## Eye lipids in Fads2 knockout versus wild-type mice (positive-ion lipidomics)

Whole eyes from adult male Fads2 knockout and wild-type C57BL/6J mice were profiled by reversed-phase LC-MS/MS lipidomics in positive ion mode. Fads2 encodes delta-6 desaturase, the enzyme that starts the conversion of linoleic and alpha-linolenic acids into long-chain polyunsaturated fatty acids such as arachidonic acid.

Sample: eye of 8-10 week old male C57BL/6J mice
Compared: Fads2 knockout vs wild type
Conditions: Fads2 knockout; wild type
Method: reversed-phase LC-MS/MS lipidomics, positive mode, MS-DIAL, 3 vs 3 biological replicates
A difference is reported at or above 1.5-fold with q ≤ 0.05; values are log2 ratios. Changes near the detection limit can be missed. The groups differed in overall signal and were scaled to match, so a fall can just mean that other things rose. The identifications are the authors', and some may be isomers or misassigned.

Of 451 compounds tested, 42 were higher and 41 lower in “Fads2 knockout” than in “wild type”.

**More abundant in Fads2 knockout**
DG 16:0_24:5	+2.2, 3/3 agree, q=0.01
DG 18:0_20:5	+2.1, 3/3 agree, q=0.002
PE 16:1_18:2	+1.8, 3/3 agree, q=0.002
PE P-16:0/18:2	+1.8, 3/3 agree, q=0.003
PE P-18:0/24:5	+1.7, 3/3 agree, q=0.01
PE P-16:0/20:5	+1.7, 3/3 agree, q=0.0006
PE 42:5	+1.5, 3/3 agree, q=0.007
PE 18:1_18:2	+1.4, 3/3 agree, q=0.001
CAR 20:5	+1.4, 3/3 agree, q=0.01
PE 36:5	+1.4, 3/3 agree, q=0.007
LPE 18:2	+1.3, 3/3 agree, q=0.01
PC 18:2_18:2	+1.3, 3/3 agree, q=0.01
DG 16:0_20:5	+1.2, 3/3 agree, q=0.02
PS 18:0_20:5	+1.2, 3/3 agree, q=0.002
PE 38:5	+1.2, 3/3 agree, q=0.002
PC O-34:3	+1.2, 3/3 agree, q=0.002
PI 40:5	+1.2, 3/3 agree, q=0.009
PE 18:0_20:2	+1.1, 3/3 agree, q=0.005
PC 16:1_18:2	+1.1, 3/3 agree, q=0.003
PI 36:5	+1.1, 3/3 agree, q=0.005
CAR 20:2	+1.1, 3/3 agree, q=0.004
PC 18:1_18:2	+1.1, 3/3 agree, q=0.002
DG 18:0_22:5	+1.1, 3/3 agree, q=0.04
PC 42:5	+1.0, 3/3 agree, q=0.02
PE P-18:1/20:3	+1.0, 3/3 agree, q=0.04
CAR 18:2	+1.0, 3/3 agree, q=0.04
PI 38:3	+1.0, 3/3 agree, q=0.02
PC 18:0_18:2	+1.0, 3/3 agree, q=0.002
CL 36:4_36:4	+0.9, 3/3 agree, q=0.04
PC 18:0_20:2	+0.9, 3/3 agree, q=0.002
DG 18:0_18:2	+0.9, 3/3 agree, q=0.02
PC 16:0_18:2	+0.9, 3/3 agree, q=0.005
PC 33:2	+0.8, 3/3 agree, q=0.01
PE 18:0_22:5	+0.8, 3/3 agree, q=0.004
PE 18:0_18:2	+0.8, 3/3 agree, q=0.006
PI 34:2	+0.8, 3/3 agree, q=0.03
PC 50:5	+0.8, 3/3 agree, q=0.03
PC 36:5	+0.8, 3/3 agree, q=0.008
PE P-18:1/18:2	+0.7, 3/3 agree, q=0.009
PE 18:2_22:6	+0.7, 3/3 agree, q=0.04
PE 16:0_18:2	+0.6, 3/3 agree, q=0.004
PC 34:2	+0.6, 3/3 agree, q=0.04

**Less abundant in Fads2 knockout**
CE 20:4	-2.7, 3/3 agree, q=0.0006
PC 18:0_20:3	-2.7, 3/3 agree, q=0.0003
LPC 20:4	-2.6, 3/3 agree, q=0.004
PE 42:9	-2.6, 3/3 agree, q=0.0006
PC O-40:9	-2.4, 3/3 agree, q=0.0003
PC 16:0_20:4	-2.3, 3/3 agree, q=0.0003
PS 38:3	-2.2, 3/3 agree, q=0.0005
PC O-36:5	-2.1, 3/3 agree, q=0.0009
PE P-18:0/20:4	-2.1, 3/3 agree, q=0.0006
PE O-40:8	-2.0, 3/3 agree, q=0.002
LPE 20:4	-2.0, 3/3 agree, q=0.0006
PC 42:10	-2.0, 3/3 agree, q=0.0006
PC 18:0_20:4	-2.0, 3/3 agree, q=0.0003
PE P-16:0/20:4	-1.8, 3/3 agree, q=0.0007
PC 37:4	-1.8, 3/3 agree, q=0.0009
PS 22:4_22:6	-1.8, 3/3 agree, q=0.003
PS 18:0_20:4	-1.8, 3/3 agree, q=0.0006
PE 16:0_20:4	-1.8, 3/3 agree, q=0.0003
PE P-18:0/22:4	-1.7, 3/3 agree, q=0.006
DG 16:0_20:4	-1.6, 3/3 agree, q=0.002
PC 40:4	-1.6, 3/3 agree, q=0.003
PE 38:3	-1.5, 3/3 agree, q=0.0006
PE 18:0_22:4	-1.4, 3/3 agree, q=0.002
PI 36:4	-1.4, 3/3 agree, q=0.001
PS 40:4	-1.4, 3/3 agree, q=0.006
PE P-16:0/22:4	-1.4, 3/3 agree, q=0.001
PE 18:0_20:4	-1.3, 3/3 agree, q=0.001
PC 34:4	-1.3, 3/3 agree, q=0.01
CAR 22:4	-1.2, 3/3 agree, q=0.007
PI 34:0	-1.2, 3/3 agree, q=0.05
DG 18:0_20:4	-1.2, 3/3 agree, q=0.006
PE 38:4	-1.2, 3/3 agree, q=0.009
CAR 20:4	-1.1, 3/3 agree, q=0.001
PC O-36:4	-1.1, 3/3 agree, q=0.006
PC 34:3	-1.1, 3/3 agree, q=0.003
PI 38:4	-1.0, 3/3 agree, q=0.01
PE 18:1_20:4	-1.0, 3/3 agree, q=0.0009
DG 16:0_22:5	-0.9, 3/3 agree, q=0.03
PC 18:1_20:2	-0.9, 3/3 agree, q=0.01
CAR 20:3	-0.9, 3/3 agree, q=0.007
PC 38:4	-0.8, 3/3 agree, q=0.01

Lipids carrying arachidonate fall sharply: CE 20:4 and LPC 20:4 are both more than sixfold lower, and so is PC 18:0_20:3, although PE P-18:1/20:3 rises. Linoleoyl species such as PC 18:2_18:2 and LPE 18:2 rise, in line with the substrate of the missing enzyme accumulating. Some diacylglycerols annotated with 20:5 or 24:5 chains also increase, but the annotations do not fix double-bond positions.